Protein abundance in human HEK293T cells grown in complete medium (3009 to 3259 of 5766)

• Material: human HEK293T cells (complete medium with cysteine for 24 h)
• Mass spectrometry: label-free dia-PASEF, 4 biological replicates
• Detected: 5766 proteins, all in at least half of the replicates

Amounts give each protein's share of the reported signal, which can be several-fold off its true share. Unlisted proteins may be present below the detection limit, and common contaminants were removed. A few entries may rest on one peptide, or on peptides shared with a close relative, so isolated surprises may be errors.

• SRP54 Signal recognition particle subunit SRP54 [P61011]  28 ppm
• IKBIP Inhibitor of nuclear factor kappa-B kinase-interacting protein [Q70UQ0]  28 ppm
• AP2A1 AP-2 complex subunit alpha-1 [O95782]  28 ppm
• ASH2L Set1/Ash2 histone methyltransferase complex subunit ASH2 [Q9UBL3]  28 ppm
• GUK1 Guanylate kinase [Q16774]  28 ppm
• VRK1 Serine/threonine-protein kinase VRK1 [Q99986]  28 ppm
• SYNE2 Nesprin-2 [Q8WXH0]  27 ppm
• DIP2B Disco-interacting protein 2 homolog B [Q9P265]  27 ppm
• AIFM1 Apoptosis-inducing factor 1, mitochondrial [O95831]  27 ppm
• RNF213 E3 ubiquitin-protein ligase RNF213 [Q63HN8]  27 ppm
• NAPA Alpha-soluble NSF attachment protein [P54920]  27 ppm
• BLVRB Flavin reductase (NADPH) [P30043]  27 ppm
• MRPL55 Large ribosomal subunit protein mL55 [Q7Z7F7]  27 ppm
• PAAT ATPase PAAT [Q9H8K7]  27 ppm
• CD151 CD151 antigen [P48509]  27 ppm
• ZNF668 Zinc finger protein 668 [Q96K58]  27 ppm
• PDLIM7 PDZ and LIM domain protein 7 [Q9NR12]  27 ppm
• ZNF512 Zinc finger protein 512 [Q96ME7]  27 ppm
• MT-CO2 Cytochrome c oxidase subunit 2 [P00403]  27 ppm
• PES1 Pescadillo homolog [O00541]  27 ppm
• MRPS22 Small ribosomal subunit protein mS22 [P82650]  27 ppm
• HIBADH 3-hydroxyisobutyrate dehydrogenase, mitochondrial [P31937]  27 ppm
• VPS4A Vacuolar protein sorting-associated protein 4A [Q9UN37]  27 ppm
• EIF2A Eukaryotic translation initiation factor 2A [Q9BY44]  27 ppm
• MTFR1 Mitochondrial fission regulator 1 [Q15390]  27 ppm
• HMOX2 Heme oxygenase 2 [P30519]  27 ppm
• RFX5 DNA-binding protein RFX5 [P48382]  27 ppm
• TBCE Tubulin-specific chaperone E [Q15813]  27 ppm
• ATAD5 ATPase family AAA domain-containing protein 5 [Q96QE3]  27 ppm
• FAM193B Protein FAM193B [Q96PV7]  27 ppm
• NUDCD3 NudC domain-containing protein 3 [Q8IVD9]  27 ppm
• RBM28 RNA-binding protein 28 [Q9NW13]  27 ppm
• CNOT2 CCR4-NOT transcription complex subunit 2 [Q9NZN8]  27 ppm
• ASCC2 Activating signal cointegrator 1 complex subunit 2 [Q9H1I8]  27 ppm
• MRPL17 Large ribosomal subunit protein bL17m [Q9NRX2]  27 ppm
• NOL10 Nucleolar protein 10 [Q9BSC4]  27 ppm
• LIN37 Protein lin-37 homolog [Q96GY3]  27 ppm
• SCARB1 Scavenger receptor class B member 1 [Q8WTV0]  27 ppm
• TMED4 Transmembrane emp24 domain-containing protein 4 [Q7Z7H5]  27 ppm
• IFT43 Intraflagellar transport protein 43 homolog [Q96FT9]  27 ppm
• CASP3 Caspase-3 [P42574]  27 ppm
• EXOSC10 Exosome complex component 10 [Q01780]  27 ppm
• FXR2 RNA-binding protein FXR2 [P51116]  27 ppm
• SGO2 Shugoshin 2 [Q562F6]  27 ppm
• AFTPH Aftiphilin [Q6ULP2]  27 ppm
• PCDH9 Protocadherin-9 [Q9HC56]  27 ppm
• SPTLC1 Serine palmitoyltransferase 1 [O15269]  27 ppm
• PRAF2 PRA1 family protein 2 [O60831]  27 ppm
• RAB11FIP5 Rab11 family-interacting protein 5 [Q9BXF6]  27 ppm
• NT5DC1 5'-nucleotidase domain-containing protein 1 [Q5TFE4]  27 ppm
• LEMD2 LEM domain-containing protein 2 [Q8NC56]  27 ppm
• PTK2 Focal adhesion kinase 1 [Q05397]  27 ppm
• OPTN Optineurin [Q96CV9]  27 ppm
• TNRC6A Trinucleotide repeat-containing gene 6A protein [Q8NDV7]  27 ppm
• MLF2 Myeloid leukemia factor 2 [Q15773]  27 ppm
• LRFN1 Leucine-rich repeat and fibronectin type III domain-containing protein 1 [Q9P244]  27 ppm
• NFATC3 Nuclear factor of activated T-cells, cytoplasmic 3 [Q12968]  27 ppm
• ARIH1 E3 ubiquitin-protein ligase ARIH1 [Q9Y4X5]  27 ppm
• DUSP3 Dual specificity protein phosphatase 3 [P51452]  27 ppm
• NDUFS3 NADH dehydrogenase [ubiquinone] iron-sulfur protein 3, mitochondrial [O75489]  27 ppm
• ANAPC1 Anaphase-promoting complex subunit 1 [Q9H1A4]  27 ppm
• AP2S1 AP-2 complex subunit sigma [P53680]  27 ppm
• SIGMAR1 Sigma non-opioid intracellular receptor 1 [Q99720]  27 ppm
• SLC20A1 Sodium-dependent phosphate transporter 1 [Q8WUM9]  27 ppm
• SLC2A1 Solute carrier family 2, facilitated glucose transporter member 1 [P11166]  27 ppm
• WDR11 WD repeat-containing protein 11 [Q9BZH6]  26 ppm
• WDR43 WD repeat-containing protein 43 [Q15061]  26 ppm
• RNF187 E3 ubiquitin-protein ligase RNF187 [Q5TA31]  26 ppm
• CRLF3 Cytokine receptor-like factor 3 [Q8IUI8]  26 ppm
• ALX4 Homeobox protein aristaless-like 4 [Q9H161]  26 ppm
• ZNF330 Zinc finger protein 330 [Q9Y3S2]  26 ppm
• ARPC4 Actin-related protein 2/3 complex subunit 4 [P59998]  26 ppm
• ZNF644 Zinc finger protein 644 [Q9H582]  26 ppm
• DDX59 Probable ATP-dependent RNA helicase DDX59 [Q5T1V6]  26 ppm
• C1orf226 Uncharacterized protein C1orf226 [A1L170]  26 ppm
• CD55 Complement decay-accelerating factor [P08174]  26 ppm
• PSME2 Proteasome activator complex subunit 2 [Q9UL46]  26 ppm
• TAF4 Transcription initiation factor TFIID subunit 4 [O00268]  26 ppm
• TSFM Elongation factor Ts, mitochondrial [P43897]  26 ppm
• BLOC1S4 Biogenesis of lysosome-related organelles complex 1 subunit 4 [Q9NUP1]  26 ppm
• PPP6C Serine/threonine-protein phosphatase 6 catalytic subunit [O00743]  26 ppm
• PLXNB2 Plexin-B2 [O15031]  26 ppm
• CEP290 Centrosomal protein of 290 kDa [O15078]  26 ppm
• HOXB6 Homeobox protein Hox-B6 [P17509]  26 ppm
• ZMYM3 Zinc finger MYM-type protein 3 [Q14202]  26 ppm
• MOB4 MOB-like protein phocein [Q9Y3A3]  26 ppm
• GEMIN7 Gem-associated protein 7 [Q9H840]  26 ppm
• SLX4 Structure-specific endonuclease subunit SLX4 [Q8IY92]  26 ppm
• CAMSAP2 Calmodulin-regulated spectrin-associated protein 2 [Q08AD1]  26 ppm
• BLTP3B Bridge-like lipid transfer protein family member 3B [A0JNW5]  26 ppm
• DGCR8 Microprocessor complex subunit DGCR8 [Q8WYQ5]  26 ppm
• PGM3 Phosphoacetylglucosamine mutase [O95394]  26 ppm
• NCLN BOS complex subunit NCLN [Q969V3]  26 ppm
• CBLL1 E3 ubiquitin-protein ligase Hakai [Q75N03]  26 ppm
• ANKFY1 Rabankyrin-5 [Q9P2R3]  26 ppm
• USP1 Ubiquitin carboxyl-terminal hydrolase 1 [O94782]  26 ppm
• NAE1 NEDD8-activating enzyme E1 regulatory subunit [Q13564]  26 ppm
• DDX52 Probable ATP-dependent RNA helicase DDX52 [Q9Y2R4]  26 ppm
• IFTAP Intraflagellar transport-associated protein [Q86VG3]  26 ppm
• HGH1 Protein HGH1 homolog [Q9BTY7]  26 ppm
• GNL2 Nucleolar GTP-binding protein 2 [Q13823]  26 ppm
• TCEAL9 Transcription elongation factor A protein-like 9 [Q9UHQ7]  26 ppm
• NDUFS1 NADH-ubiquinone oxidoreductase 75 kDa subunit, mitochondrial [P28331]  26 ppm
• NOC3L Nucleolar complex protein 3 homolog [Q8WTT2]  26 ppm
• FNBP1L Formin-binding protein 1-like [Q5T0N5]  26 ppm
• SEC22B Vesicle-trafficking protein SEC22b [O75396]  25 ppm
• PPP4R1 Serine/threonine-protein phosphatase 4 regulatory subunit 1 [Q8TF05]  25 ppm
• MTMR3 Phosphatidylinositol-3,5-bisphosphate 3-phosphatase MTMR3 [Q13615]  25 ppm
• TP53BP2 Apoptosis-stimulating of p53 protein 2 [Q13625]  25 ppm
• HADHB Trifunctional enzyme subunit beta, mitochondrial [P55084]  25 ppm
• BZW1 eIF5-mimic protein 2 [Q7L1Q6]  25 ppm
• CCAR2 Cell cycle and apoptosis regulator protein 2 [Q8N163]  25 ppm
• UMAD1 UBAP1-MVB12-associated (UMA)-domain containing protein 1 [C9J7I0]  25 ppm
• SURF4 Surfeit locus protein 4 [O15260]  25 ppm
• SIPA1 Signal-induced proliferation-associated protein 1 [Q96FS4]  25 ppm
• TUBAL3 Tubulin alpha chain-like 3 [A6NHL2]  25 ppm
• HOMEZ Homeobox and leucine zipper protein Homez [Q8IX15]  25 ppm
• PAX6 Paired box protein Pax-6 [P26367]  25 ppm
• FBRS Probable fibrosin-1 [Q9HAH7]  25 ppm
• TPBG Trophoblast glycoprotein [Q13641]  25 ppm
• PSEN2 Presenilin-2 [P49810]  25 ppm
• RPIA Ribose-5-phosphate isomerase [P49247]  25 ppm
• TMEM115 Transmembrane protein 115 [Q12893]  25 ppm
• CSNK1D Casein kinase I isoform delta [P48730]  25 ppm
• CTH Cystathionine gamma-lyase [P32929]  25 ppm
• TWSG1 Twisted gastrulation protein homolog 1 [Q9GZX9]  25 ppm
• MPLKIP M-phase-specific PLK1-interacting protein [Q8TAP9]  25 ppm
• SMG6 Telomerase-binding protein EST1A [Q86US8]  25 ppm
• ATAD1 Outer mitochondrial transmembrane helix translocase [Q8NBU5]  25 ppm
• SH3PXD2B SH3 and PX domain-containing protein 2B [A1X283]  25 ppm
• DIAPH3 Protein diaphanous homolog 3 [Q9NSV4]  25 ppm
• SRPK2 SRSF protein kinase 2 [P78362]  25 ppm
• NCOA2 Nuclear receptor coactivator 2 [Q15596]  25 ppm
• NUP35 Nucleoporin NUP35 [Q8NFH5]  25 ppm
• CCDC85B Coiled-coil domain-containing protein 85B [Q15834]  25 ppm
• POLA2 DNA polymerase alpha subunit B [Q14181]  25 ppm
• EDEM3 ER degradation-enhancing alpha-mannosidase-like protein 3 [Q9BZQ6]  25 ppm
• SLC25A3 Solute carrier family 25 member 3 [Q00325]  25 ppm
• MCM10 Protein MCM10 homolog [Q7L590]  25 ppm
• ZNF8 Zinc finger protein 8 [P17098]  25 ppm
• UBLCP1 Ubiquitin-like domain-containing CTD phosphatase 1 [Q8WVY7]  25 ppm
• DLG1 Disks large homolog 1 [Q12959]  25 ppm
• NAA20 N-alpha-acetyltransferase 20 [P61599]  25 ppm
• MAN2B1 Lysosomal alpha-mannosidase [O00754]  25 ppm
• NIP7 60S ribosome subunit biogenesis protein NIP7 homolog [Q9Y221]  25 ppm
• CRTC3 CREB-regulated transcription coactivator 3 [Q6UUV7]  25 ppm
• TMEM179B Transmembrane protein 179B [Q7Z7N9]  25 ppm
• DPYSL2 Dihydropyrimidinase-related protein 2 [Q16555]  25 ppm
• NHSL1 NHS-like protein 1 [Q5SYE7]  25 ppm
• XPOT Exportin-T [O43592]  25 ppm
• EPDR1 Mammalian ependymin-related protein 1 [Q9UM22]  25 ppm
• CLUH Clustered mitochondria protein homolog [O75153]  25 ppm
• EXOSC6 Exosome complex component MTR3 [Q5RKV6]  25 ppm
• RAB13 Ras-related protein Rab-13 [P51153]  25 ppm
• CDK13 Cyclin-dependent kinase 13 [Q14004]  25 ppm
• LTO1 Protein LTO1 homolog [Q8WV07]  25 ppm
• PRPF31 U4/U6 small nuclear ribonucleoprotein Prp31 [Q8WWY3]  25 ppm
• ING5 Inhibitor of growth protein 5 [Q8WYH8]  25 ppm
• METAP1 Methionine aminopeptidase 1 [P53582]  25 ppm
• MAGED4 Melanoma-associated antigen D4 [Q96JG8]  25 ppm
• CENPK Centromere protein K [Q9BS16]  25 ppm
• KLC3 Kinesin light chain 3 [Q6P597]  25 ppm
• NF2 Merlin [P35240]  25 ppm
• OCRL Inositol polyphosphate 5-phosphatase OCRL [Q01968]  24 ppm
• TUFT1 Tuftelin [Q9NNX1]  24 ppm
• TSPAN6 Tetraspanin-6 [O43657]  24 ppm
• KIF2A Kinesin-like protein KIF2A [O00139]  24 ppm
• BUB1B Mitotic checkpoint serine/threonine-protein kinase BUB1 beta [O60566]  24 ppm
• FKBP5 Peptidyl-prolyl cis-trans isomerase FKBP5 [Q13451]  24 ppm
• GNL3L Guanine nucleotide-binding protein-like 3-like protein [Q9NVN8]  24 ppm
• USP9X Ubiquitin carboxyl-terminal hydrolase 9X [Q93008]  24 ppm
• BAZ1B Tyrosine-protein kinase BAZ1B [Q9UIG0]  24 ppm
• ANKS1A Ankyrin repeat and SAM domain-containing protein 1A [Q92625]  24 ppm
• KAZN Kazrin [Q674X7]  24 ppm
• FAM120A Constitutive coactivator of PPAR-gamma-like protein 1 [Q9NZB2]  24 ppm
• CNDP2 Cytosolic non-specific dipeptidase [Q96KP4]  24 ppm
• GCDH Glutaryl-CoA dehydrogenase, mitochondrial [Q92947]  24 ppm
• GEMIN2 Gem-associated protein 2 [O14893]  24 ppm
• ING3 Inhibitor of growth protein 3 [Q9NXR8]  24 ppm
• DNM1L Dynamin-1-like protein [O00429]  24 ppm
• NSUN2 RNA cytosine C(5)-methyltransferase NSUN2 [Q08J23]  24 ppm
• CD40 Tumor necrosis factor receptor superfamily member 5 [P25942]  24 ppm
• NFKBIB NF-kappa-B inhibitor beta [Q15653]  24 ppm
• DAZAP2 DAZ-associated protein 2 [Q15038]  24 ppm
• MRPL2 Large ribosomal subunit protein uL2m [Q5T653]  24 ppm
• NCOA3 Nuclear receptor coactivator 3 [Q9Y6Q9]  24 ppm
• HAX1 HCLS1-associated protein X-1 [O00165]  24 ppm
• DCUN1D5 DCN1-like protein 5 [Q9BTE7]  24 ppm
• IARS2 Isoleucine--tRNA ligase, mitochondrial [Q9NSE4]  24 ppm
• GCLM Glutamate--cysteine ligase regulatory subunit [P48507]  24 ppm
• SH3KBP1 SH3 domain-containing kinase-binding protein 1 [Q96B97]  24 ppm
• BCL2L12 Bcl-2-like protein 12 [Q9HB09]  24 ppm
• UBA3 NEDD8-activating enzyme E1 catalytic subunit [Q8TBC4]  24 ppm
• ATN1 Atrophin-1 [P54259]  24 ppm
• BCL2L13 Bcl-2-like protein 13 [Q9BXK5]  24 ppm
• ISOC1 Isochorismatase domain-containing protein 1 [Q96CN7]  24 ppm
• SEC11A Signal peptidase complex catalytic subunit SEC11A [P67812]  24 ppm
• ARFGAP3 ADP-ribosylation factor GTPase-activating protein 3 [Q9NP61]  24 ppm
• IARS1 Isoleucine--tRNA ligase, cytoplasmic [P41252]  24 ppm
• SKA2 Spindle and kinetochore-associated protein 2 [Q8WVK7]  24 ppm
• PPP3CA Protein phosphatase 3 catalytic subunit alpha [Q08209]  24 ppm
• HK1 Hexokinase-1 [P19367]  24 ppm
• STRN3 Striatin-3 [Q13033]  24 ppm
• MFSD1 Lysosomal dipeptide transporter MFSD1 [Q9H3U5]  24 ppm
• ZNF768 Zinc finger protein 768 [Q9H5H4]  24 ppm
• PCIF1 mRNA (2'-O-methyladenosine-N(6)-)-methyltransferase [Q9H4Z3]  24 ppm
• SLC27A4 Long-chain fatty acid transport protein 4 [Q6P1M0]  24 ppm
• BLMH Bleomycin hydrolase [Q13867]  24 ppm
• SCD Stearoyl-CoA desaturase [O00767]  24 ppm
• CLPX ATP-dependent clpX-like chaperone, mitochondrial [O76031]  24 ppm
• SUDS3 Sin3 histone deacetylase corepressor complex component SDS3 [Q9H7L9]  24 ppm
• NDC80 Kinetochore protein NDC80 homolog [O14777]  24 ppm
• PEAK1 Inactive tyrosine-protein kinase PEAK1 [Q9H792]  24 ppm
• ALKBH5 RNA demethylase ALKBH5 [Q6P6C2]  24 ppm
• CNNM3 Metal transporter CNNM3 [Q8NE01]  24 ppm
• FBRSL1 Fibrosin-1-like protein [Q9HCM7]  24 ppm
• MACROH2A1 Core histone macro-H2A.1 [O75367]  24 ppm
• ZBTB7A Zinc finger and BTB domain-containing protein 7A [O95365]  24 ppm
• REXO4 RNA exonuclease 4 [Q9GZR2]  24 ppm
• NUP133 Nuclear pore complex protein Nup133 [Q8WUM0]  24 ppm
• LYSMD2 LysM and putative peptidoglycan-binding domain-containing protein 2 [Q8IV50]  23 ppm
• SPPL2A Signal peptide peptidase-like 2A [Q8TCT8]  23 ppm
• PRR36 Proline-rich protein 36 [Q9H6K5]  23 ppm
• ARL6IP5 PRA1 family protein 3 [O75915]  23 ppm
• SLC35F2 Solute carrier family 35 member F2 [Q8IXU6]  23 ppm
• ARHGAP21 Rho GTPase-activating protein 21 [Q5T5U3]  23 ppm
• PIP4P1 Type 1 phosphatidylinositol 4,5-bisphosphate 4-phosphatase [Q86T03]  23 ppm
• ZFYVE19 Abscission/NoCut checkpoint regulator [Q96K21]  23 ppm
• MDK Midkine [P21741]  23 ppm
• RDH13 Retinol dehydrogenase 13 [Q8NBN7]  23 ppm
• NAT10 RNA cytidine acetyltransferase [Q9H0A0]  23 ppm
• PSPH Phosphoserine phosphatase [P78330]  23 ppm
• LAMTOR4 Ragulator complex protein LAMTOR4 [Q0VGL1]  23 ppm
• NCR3LG1 Natural cytotoxicity triggering receptor 3 ligand 1 [Q68D85]  23 ppm
• XPNPEP1 Xaa-Pro aminopeptidase 1 [Q9NQW7]  23 ppm
• TARBP2 RISC-loading complex subunit TARBP2 [Q15633]  23 ppm
• NUP42 Nucleoporin NUP42 [O15504]  23 ppm
• BRD3 Bromodomain-containing protein 3 [Q15059]  23 ppm
• IDH2 Isocitrate dehydrogenase [NADP], mitochondrial [P48735]  23 ppm
• TCF3 Transcription factor E2-alpha [P15923]  23 ppm
• ATL3 Atlastin-3 [Q6DD88]  23 ppm
• SPIN1 Spindlin-1 [Q9Y657]  23 ppm
• SORBS1 Sorbin and SH3 domain-containing protein 1 [Q9BX66]  23 ppm
• RIPK1 Receptor-interacting serine/threonine-protein kinase 1 [Q13546]  23 ppm
• GCC1 GRIP and coiled-coil domain-containing protein 1 [Q96CN9]  23 ppm
• ZC3HC1 Zinc finger C3HC-type protein 1 [Q86WB0]  23 ppm
• PPM1E Protein phosphatase 1E [Q8WY54]  23 ppm
• SWI5 DNA repair protein SWI5 homolog [Q1ZZU3]  23 ppm
• NCK1 SH2/SH3 adapter protein NCK1 [P16333]  23 ppm
• SRP68 Signal recognition particle subunit SRP68 [Q9UHB9]  23 ppm
• POLR1E DNA-directed RNA polymerase I subunit RPA49 [Q9GZS1]  23 ppm